## WDFY1, WD repeat and FYVE domain containing 1 in Chlorocebus sabaeus [A0A0D9R5X4]

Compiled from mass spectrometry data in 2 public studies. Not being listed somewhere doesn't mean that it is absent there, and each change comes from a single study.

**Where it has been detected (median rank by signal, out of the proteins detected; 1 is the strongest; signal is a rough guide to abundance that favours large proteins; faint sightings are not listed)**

Vero E6 cells (Chlorocebus sabaeus with Severe acute respiratory syndrome coronavirus 2) | rank 3600 of 6100 (1 study)
Vero E6 cells | rank 3700 of 6100 (1 study)
COS-7 cells | rank 4700 of 7900 (1 study)